P4HB – Protein disulfide-isomerase, Macaca mulatta

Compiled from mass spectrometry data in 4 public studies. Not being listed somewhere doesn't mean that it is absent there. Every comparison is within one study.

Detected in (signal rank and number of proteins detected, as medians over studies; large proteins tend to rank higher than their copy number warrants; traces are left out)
* liver  #46 of 4900 (1 study)
* duodenum  #78 of 5900 (1 study)
* pituitary gland  #88 of 7200 (1 study)
* stomach  #86 of 6600 (1 study)
* adrenal gland  #140 of 7100 (1 study)
* thyroid gland  #150 of 5000 (1 study)
* skin of back  #160 of 5300 (1 study)
* cecum  #180 of 6500 (1 study)
* ileocecum  #220 of 5300 (1 study)
* ovary  #220 of 4400 (1 study)
* lung  #270 of 6200 (1 study)
* spleen  #280 of 6400 (1 study)
* fallopian tube  #340 of 6400 (1 study)
* thymus  #460 of 6800 (1 study)
* aortic arch  #390 of 4800 (1 study)
* uterus  #440 of 4800 (1 study)
* kidney  #500 of 5900 (1 study)
* femoral artery  #430 of 3500 (1 study)
* seminal plasma  #310 of 1600 (1 study)
* carotid artery  #510 of 4500 (1 study)
* facial skin  #460 of 3400 (1 study)
* femoral vein  #490 of 3300 (1 study)
* heart  #600 of 3300 (1 study)
* frontal pole  #840 of 6000 (1 study)
* hippocampus  #850 of 5800 (1 study)
* supramarginal gyrus  #900 of 6200 (1 study)
* entorhinal cortex  #420 of 1300 (1 study)
* hypothalamus  #940 of 6100 (1 study)
* primary visual cortex  #530 of 1200 (1 study)
* superior temporal gyrus  #1200 of 6000 (1 study)
* skeletal muscle  #680 of 2000 (1 study)
* dorsolateral prefrontal cortex  #560 of 1100 (1 study)

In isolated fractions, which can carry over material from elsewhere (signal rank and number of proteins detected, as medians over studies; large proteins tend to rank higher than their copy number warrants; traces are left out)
* amniotic fluid, depleted of abundant proteins  #100 of 1300 (1 study)